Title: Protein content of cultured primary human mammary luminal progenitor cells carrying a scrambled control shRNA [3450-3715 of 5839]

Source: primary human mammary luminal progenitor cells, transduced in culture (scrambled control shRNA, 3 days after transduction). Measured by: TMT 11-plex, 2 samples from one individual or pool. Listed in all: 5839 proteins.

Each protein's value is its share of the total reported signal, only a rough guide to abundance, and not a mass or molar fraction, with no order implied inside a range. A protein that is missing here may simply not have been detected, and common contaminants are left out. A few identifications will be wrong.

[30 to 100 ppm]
AHCYL2 (Adenosylhomocysteinase 3) [Q96HN2]; AKT1S1 (Proline-rich AKT1 substrate 1) [Q96B36]; ANKRD28 (Serine/threonine-protein phosphatase 6 regulatory ankyrin repeat subunit A) [O15084]; ARHGAP5 (Rho GTPase-activating protein 5) [Q13017]; ARK2N (Protein ARK2N) [Q96B23]; ARMCX3 (Armadillo repeat-containing X-linked protein 3) [Q9UH62]; ASMTL (Probable bifunctional dTTP/UTP pyrophosphatase/methyltransferase protein) [O95671]; ATG7 (Ubiquitin-like modifier-activating enzyme ATG7) [O95352]; ATXN3 (Ataxin-3) [P54252].
BABAM2 (BRISC and BRCA1-A complex member 2) [Q9NXR7]; BAZ2A (Bromodomain adjacent to zinc finger domain protein 2A) [Q9UIF9]; BCL9L (B-cell CLL/lymphoma 9-like protein) [Q86UU0]; BLOC1S5 (Biogenesis of lysosome-related organelles complex 1 subunit 5) [Q8TDH9]; BNIP1 (Vesicle transport protein SEC20) [Q12981]; BRD4 (Bromodomain-containing protein 4) [O60885]; C11orf54 (Ester hydrolase C11orf54) [Q9H0W9]; C1orf50 (Uncharacterized protein C1orf50) [Q9BV19]; C8orf33 (UPF0488 protein C8orf33) [Q9H7E9].
C9orf78 (Splicing factor C9orf78) [Q9NZ63]; CA3 (Carbonic anhydrase 3) [P07451]; CASP1 (Caspase-1) [P29466]; CASP7 (Caspase-7) [P55210]; CCDC12 (Coiled-coil domain-containing protein 12) [Q8WUD4]; CCDC137 (Coiled-coil domain-containing protein 137) [Q6PK04]; CDC20 (Cell division cycle protein 20 homolog) [Q12834]; CDKN1B (Cyclin-dependent kinase inhibitor 1B) [P46527]; CENPC (Centromere protein C) [Q03188].
CEP131 (Centrosomal protein of 131 kDa) [Q9UPN4]; CFAP298 (Cilia- and flagella-associated protein 298) [P57076]; CHCHD1 (Small ribosomal subunit protein mS37) [Q96BP2]; CHCHD2 (Coiled-coil-helix-coiled-coil-helix domain-containing protein 2) [Q9Y6H1]; CHRAC1 (Chromatin accessibility complex protein 1) [Q9NRG0]; CLIC6 (Chloride intracellular channel protein 6) [Q96NY7]; CMC4 (Cx9C motif-containing protein 4) [P56277]; COA4 (Cytochrome c oxidase assembly factor 4 homolog, mitochondrial) [Q9NYJ1]; COL1A2 (Collagen alpha-2(I) chain) [P08123].
COX7A2L (Cytochrome c oxidase subunit 7A2-like, mitochondrial) [O14548]; CREBBP (CREB-binding protein) [Q92793]; CSNK2B (Casein kinase II subunit beta) [P67870]; CTIF (CBP80/20-dependent translation initiation factor) [O43310]; CTSS (Cathepsin S) [P25774]; DDX10 (Probable ATP-dependent RNA helicase DDX10) [Q13206]; DDX20 (Probable ATP-dependent RNA helicase DDX20) [Q9UHI6]; DENND4C (DENN domain-containing protein 4C) [Q5VZ89]; DIMT1 (Dimethyladenosine transferase) [Q9UNQ2].
DLG3 (Disks large homolog 3) [Q92796]; DNASE2 (Deoxyribonuclease-2-alpha) [O00115]; DNTTIP1 (Deoxynucleotidyltransferase terminal-interacting protein 1) [Q9H147]; E2F1 (Transcription factor E2F1) [Q01094]; E2F3 (Transcription factor E2F3) [O00716]; ECT2 (Protein ECT2) [Q9H8V3]; EHMT1 (Histone-lysine N-methyltransferase EHMT1) [Q9H9B1]; EHMT2 (Histone-lysine N-methyltransferase EHMT2) [Q96KQ7]; ELP3 (Elongator complex protein 3) [Q9H9T3].
ERLEC1 (Endoplasmic reticulum lectin 1) [Q96DZ1]; ESRP2 (Epithelial splicing regulatory protein 2) [Q9H6T0]; EXOC3 (Exocyst complex component 3) [O60645]; EXOC8 (Exocyst complex component 8) [Q8IYI6]; EXOSC1 (Exosome complex component CSL4) [Q9Y3B2]; EXOSC5 (Exosome complex component RRP46) [Q9NQT4]; FAM107B (Protein FAM107B) [Q9H098]; FARS2 (Phenylalanine--tRNA ligase, mitochondrial) [O95363]; FNDC3A (Fibronectin type-III domain-containing protein 3A) [Q9Y2H6].
FOSL1 (Fos-related antigen 1) [P15407]; FOSL2 (Fos-related antigen 2) [P15408]; FUNDC2 (FUN14 domain-containing protein 2) [Q9BWH2]; GABPA (GA-binding protein alpha chain) [Q06546]; GALNT1 (Polypeptide N-acetylgalactosaminyltransferase 1) [Q10472]; GALT (Galactose-1-phosphate uridylyltransferase) [P07902]; GCA (Grancalcin) [P28676]; GLA (Alpha-galactosidase A) [P06280]; GPATCH4 (G patch domain-containing protein 4) [Q5T3I0].
GPX8 (Probable glutathione peroxidase 8) [Q8TED1]; GTPBP10 (GTP-binding protein 10) [A4D1E9]; GUK1 (Guanylate kinase) [Q16774]; HARS2 (Histidine--tRNA ligase, mitochondrial) [P49590]; HAUS8 (HAUS augmin-like complex subunit 8) [Q9BT25]; HGH1 (Protein HGH1 homolog) [Q9BTY7]; HIF1AN (Hypoxia-inducible factor 1-alpha inhibitor) [Q9NWT6]; HSD17B8 ((3R)-3-hydroxyacyl-CoA dehydrogenase) [Q92506]; IBTK (Inhibitor of Bruton tyrosine kinase) [Q9P2D0].
IFT27 (Intraflagellar transport protein 27 homolog) [Q9BW83]; INCENP (Inner centromere protein) [Q9NQS7]; ISYNA1 (Inositol-3-phosphate synthase 1) [Q9NPH2]; KATNAL1 (Katanin p60 ATPase-containing subunit A-like 1) [Q9BW62]; KCTD12 (BTB/POZ domain-containing protein KCTD12) [Q96CX2]; KIF1B (Kinesin-like protein KIF1B) [O60333]; KIF22 (Kinesin-like protein KIF22) [Q14807]; KIN (DNA/RNA-binding protein KIN17) [O60870]; KNOP1 (Lysine-rich nucleolar protein 1) [Q1ED39].
KTI12 (Protein KTI12 homolog) [Q96EK9]; LYPLAL1 (Lysophospholipase-like protein 1) [Q5VWZ2]; LYRM7 (Complex III assembly factor LYRM7) [Q5U5X0]; MAGI1 (Membrane-associated guanylate kinase, WW and PDZ domain-containing protein 1) [Q96QZ7]; MAPK13 (Mitogen-activated protein kinase 13) [O15264]; MAX (Protein max) [P61244]; MEMO1 (Protein MEMO1) [Q9Y316]; MET (Hepatocyte growth factor receptor) [P08581]; MLF2 (Myeloid leukemia factor 2) [Q15773].
MRPL33 (Large ribosomal subunit protein bL33m) [O75394]; MRPS18A (Large ribosomal subunit protein mL66) [Q9NVS2]; MRPS18B (Small ribosomal subunit protein mS40) [Q9Y676]; MSRA (Mitochondrial peptide methionine sulfoxide reductase) [Q9UJ68]; MTCH1 (Mitochondrial carrier homolog 1) [Q9NZJ7]; MTFR1L (Mitochondrial fission regulator 1-like) [Q9H019]; MTMR6 (Phosphatidylinositol-3,5-bisphosphate 3-phosphatase MTMR6) [Q9Y217]; MYO1D (Unconventional myosin-Id) [O94832]; NAPRT (Nicotinate phosphoribosyltransferase) [Q6XQN6].
NDUFA3 (NADH dehydrogenase [ubiquinone] 1 alpha subcomplex subunit 3) [O95167]; NDUFAF1 (Complex I intermediate-associated protein 30, mitochondrial) [Q9Y375]; NDUFS5 (NADH dehydrogenase [ubiquinone] iron-sulfur protein 5) [O43920]; NFIC (Nuclear factor 1 C-type) [P08651]; NHP2 (H/ACA ribonucleoprotein complex subunit 2) [Q9NX24]; NOL6 (Nucleolar protein 6) [Q9H6R4]; NOTCH2 (Neurogenic locus notch homolog protein 2) [Q04721]; NR2F2 (COUP transcription factor 2) [P24468]; NRAS (GTPase NRas) [P01111].
NT5DC3 (5'-nucleotidase domain-containing protein 3) [Q86UY8]; NUBP1 (Cytosolic Fe-S cluster assembly factor NUBP1) [P53384]; NUBP2 (Cytosolic Fe-S cluster assembly factor NUBP2) [Q9Y5Y2]; NUDT1 (Oxidized purine nucleoside triphosphate hydrolase) [P36639]; NUDT3 (Diphosphoinositol polyphosphate phosphohydrolase 1) [O95989]; NUP205 (Nuclear pore complex protein Nup205) [Q92621]; NUP85 (Nuclear pore complex protein Nup85) [Q9BW27]; OSBPL2 (Oxysterol-binding protein-related protein 2) [Q9H1P3]; OSTM1 (Osteopetrosis-associated transmembrane protein 1) [Q86WC4].
P3H1 (Prolyl 3-hydroxylase 1) [Q32P28]; PCCA (Propionyl-CoA carboxylase alpha chain, mitochondrial) [P05165]; PDE6D (Retinal rod rhodopsin-sensitive cGMP 3',5'-cyclic phosphodiesterase subunit delta) [O43924]; PDGFB (Platelet-derived growth factor subunit B) [P01127]; PFKFB3 (6-phosphofructo-2-kinase/fructose-2,6-bisphosphatase 3) [Q16875]; PGM2L1 (Glucose 1,6-bisphosphate synthase) [Q6PCE3]; PGRMC2 (Membrane-associated progesterone receptor component 2) [O15173]; PIGR (Polymeric immunoglobulin receptor) [P01833]; PIH1D1 (PIH1 domain-containing protein 1) [Q9NWS0].
PIK3R4 (Phosphoinositide 3-kinase regulatory subunit 4) [Q99570]; PLAT (Tissue-type plasminogen activator) [P00750]; PPP4C (Serine/threonine-protein phosphatase 4 catalytic subunit) [P60510]; PRPF38B (Pre-mRNA-splicing factor 38B) [Q5VTL8]; PRXL2A (Peroxiredoxin-like 2A) [Q9BRX8]; RAB22A (Ras-related protein Rab-22A) [Q9UL26]; RAB8B (Ras-related protein Rab-8B) [Q92930]; RARS2 (Probable arginine--tRNA ligase, mitochondrial) [Q5T160]; RASAL2 (Ras GTPase-activating protein nGAP) [Q9UJF2].
RBM47 (RNA-binding protein 47) [A0AV96]; RNF113A (E3 ubiquitin-protein ligase RNF113A) [O15541]; RNF213 (E3 ubiquitin-protein ligase RNF213) [Q63HN8]; RXRB (Retinoic acid receptor RXR-beta) [P28702]; SAA1 (Serum amyloid A-1 protein) [P0DJI8]; SAV1 (Protein salvador homolog 1) [Q9H4B6]; SCARB2 (Lysosome membrane protein 2) [Q14108]; SCO2 (Protein SCO2 homolog, mitochondrial) [O43819]; SDE2 (Splicing regulator SDE2) [Q6IQ49].
SIPA1 (Signal-induced proliferation-associated protein 1) [Q96FS4]; SLC25A22 (Mitochondrial glutamate carrier 1) [Q9H936]; SNF8 (Vacuolar-sorting protein SNF8) [Q96H20]; SP3 (Transcription factor Sp3) [Q02447]; SPAST (Spastin) [Q9UBP0]; SPIN1 (Spindlin-1) [Q9Y657]; SSR3 (Translocon-associated protein subunit gamma) [Q9UNL2]; SSR4 (Translocon-associated protein subunit delta) [P51571]; SUPT4H1 (Transcription elongation factor SPT4) [P63272].
SYF2 (Pre-mRNA-splicing factor SYF2) [O95926]; SYNJ2BP (Synaptojanin-2-binding protein) [P57105]; SYNM (Synemin) [O15061]; TBC1D15 (TBC1 domain family member 15) [Q8TC07]; TBCD (Tubulin-specific chaperone D) [Q9BTW9]; TIMM10 (Mitochondrial import inner membrane translocase subunit Tim10) [P62072]; TRADD (Tumor necrosis factor receptor type 1-associated DEATH domain protein) [Q15628]; TRIM2 (Tripartite motif-containing protein 2) [Q9C040]; TRIM26 (Tripartite motif-containing protein 26) [Q12899].
TRIM5 (Tripartite motif-containing protein 5) [Q9C035]; TTK (Dual specificity protein kinase TTK) [P33981]; TUBB2B (Tubulin beta-2B chain) [Q9BVA1]; TUBGCP2 (Gamma-tubulin complex component 2) [Q9BSJ2]; TXNIP (Thioredoxin-interacting protein) [Q9H3M7]; UAP1L1 (UDP-N-acetylhexosamine pyrophosphorylase-like protein 1) [Q3KQV9]; UPF3B (Regulator of nonsense transcripts 3B) [Q9BZI7]; UQCRQ (Cytochrome b-c1 complex subunit 8) [O14949]; UTP6 (U3 small nucleolar RNA-associated protein 6 homolog) [Q9NYH9].
VAMP8 (Vesicle-associated membrane protein 8) [Q9BV40]; VEZF1 (Vascular endothelial zinc finger 1) [Q14119]; WAPL (Wings apart-like protein homolog) [Q7Z5K2]; WARS2 (Tryptophan--tRNA ligase, mitochondrial) [Q9UGM6]; WDR37 (WD repeat-containing protein 37) [Q9Y2I8]; ZMAT2 (Zinc finger matrin-type protein 2) [Q96NC0]; ZNF318 (Zinc finger protein 318) [Q5VUA4].

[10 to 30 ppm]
ABHD12 (Lysophosphatidylserine lipase ABHD12) [Q8N2K0]; ATAD2 (ATPase family AAA domain-containing protein 2) [Q6PL18]; AUP1 (Lipid droplet-regulating VLDL assembly factor AUP1) [Q9Y679]; BCKDHB (2-oxoisovalerate dehydrogenase subunit beta, mitochondrial) [P21953]; BLOC1S2 (Biogenesis of lysosome-related organelles complex 1 subunit 2) [Q6QNY1]; BMI1 (Polycomb complex protein BMI-1) [P35226]; BMP2K (BMP-2-inducible protein kinase) [Q9NSY1]; BRCA1 (Breast cancer type 1 susceptibility protein) [P38398]; BRCA2 (Breast cancer type 2 susceptibility protein) [P51587]; BRD8 (Bromodomain-containing protein 8) [Q9H0E9]; CARMIL1 (F-actin-uncapping protein LRRC16A) [Q5VZK9]; CDKN2C (Cyclin-dependent kinase 4 inhibitor C) [P42773]; CENPE (Centromere-associated protein E) [Q02224]; CENPV (Centromere protein V) [Q7Z7K6]; DHX36 (ATP-dependent DNA/RNA helicase DHX36) [Q9H2U1]; DHX37 (Probable ATP-dependent RNA helicase DHX37) [Q8IY37]; EMC7 (Endoplasmic reticulum membrane protein complex subunit 7) [Q9NPA0]; ETFDH (Electron transfer flavoprotein-ubiquinone oxidoreductase, mitochondrial) [Q16134].
EXOSC4 (Exosome complex component RRP41) [Q9NPD3]; FAM210A (Protein FAM210A) [Q96ND0]; FAM76B (Protein FAM76B) [Q5HYJ3]; FRMD6 (FERM domain-containing protein 6) [Q96NE9]; FTO (Alpha-ketoglutarate-dependent dioxygenase FTO) [Q9C0B1]; GAN (Gigaxonin) [Q9H2C0]; GTF3C4 (General transcription factor 3C polypeptide 4) [Q9UKN8]; HAUS4 (HAUS augmin-like complex subunit 4) [Q9H6D7]; HDHD2 (Haloacid dehalogenase-like hydrolase domain-containing protein 2) [Q9H0R4]; HLA-B (HLA class I histocompatibility antigen, B alpha chain) [P01889]; HSPA13 (Heat shock 70 kDa protein 13) [P48723]; JMY (Junction-mediating and -regulatory protein) [Q8N9B5]; KIAA1143 (Uncharacterized protein KIAA1143) [Q96AT1]; LAMTOR1 (Ragulator complex protein LAMTOR1) [Q6IAA8]; LPCAT1 (Lysophosphatidylcholine acyltransferase 1) [Q8NF37]; MACROD1 (ADP-ribose glycohydrolase MACROD1) [Q9BQ69]; MIS18A (Protein Mis18-alpha) [Q9NYP9]; MORC2 (ATPase MORC2) [Q9Y6X9].
MRFAP1 (MORF4 family-associated protein 1) [Q9Y605]; MRPL52 (Large ribosomal subunit protein mL52) [Q86TS9]; MRPS17 (Small ribosomal subunit protein uS17m) [Q9Y2R5]; MT1X (Metallothionein-1X) [P80297]; NDE1 (Nuclear distribution protein nudE homolog 1) [Q9NXR1]; NDUFB7 (NADH dehydrogenase [ubiquinone] 1 beta subcomplex subunit 7) [P17568]; NFYC (Nuclear transcription factor Y subunit gamma) [Q13952]; OAS3 (2'-5'-oligoadenylate synthase 3) [Q9Y6K5]; OPHN1 (Oligophrenin-1) [O60890]; PAK1 (Serine/threonine-protein kinase PAK 1) [Q13153]; PCLAF (PCNA-associated factor) [Q15004]; PCNT (Pericentrin) [O95613]; PIK3R2 (Phosphatidylinositol 3-kinase regulatory subunit beta) [O00459]; POLE3 (DNA polymerase epsilon subunit 3) [Q9NRF9]; PPP1R8 (Nuclear inhibitor of protein phosphatase 1) [Q12972]; PPP2R1B (Serine/threonine-protein phosphatase 2A 65 kDa regulatory subunit A beta isoform) [P30154]; RABL3 (Rab-like protein 3) [Q5HYI8]; RAP1GAP2 (Rap1 GTPase-activating protein 2) [Q684P5].
RHPN2 (Rhophilin-2) [Q8IUC4]; RPP30 (Ribonuclease P protein subunit p30) [P78346]; SAMD4A (Protein Smaug homolog 1) [Q9UPU9]; SCAF1 (Splicing factor, arginine/serine-rich 19) [Q9H7N4]; SF3B4 (Splicing factor 3B subunit 4) [Q15427]; SF3B5 (Splicing factor 3B subunit 5) [Q9BWJ5]; SLC2A1 (Solute carrier family 2, facilitated glucose transporter member 1) [P11166]; SMARCAD1 (SWI/SNF-related matrix-associated actin-dependent regulator of chromatin subfamily A containing DEAD/H box 1) [Q9H4L7]; SNX15 (Sorting nexin-15) [Q9NRS6]; TCEAL4 (Transcription elongation factor A protein-like 4) [Q96EI5]; TFCP2 (Alpha-globin transcription factor CP2) [Q12800]; TKFC (Triokinase/FMN cyclase) [Q3LXA3]; TMA16 (Translation machinery-associated protein 16) [Q96EY4]; TMX2 (Thioredoxin-related transmembrane protein 2) [Q9Y320]; TSC22D2 (TSC22 domain family protein 2) [O75157]; UBE2C (Ubiquitin-conjugating enzyme E2 C) [O00762]; USP4 (Ubiquitin carboxyl-terminal hydrolase 4) [Q13107]; VPS13C (Intermembrane lipid transfer protein VPS13C) [Q709C8].
VPS37C (Vacuolar protein sorting-associated protein 37C) [A5D8V6]; WFDC2 (WAP four-disulfide core domain protein 2) [Q14508]; WIPI1 (WD repeat domain phosphoinositide-interacting protein 1) [Q5MNZ9]; WIPI2 (WD repeat domain phosphoinositide-interacting protein 2) [Q9Y4P8]; YJU2 (Splicing factor YJU2) [Q9BW85]; ZNF512B (Zinc finger protein 512B) [Q96KM6]; ZW10 (Centromere/kinetochore protein zw10 homolog) [O43264].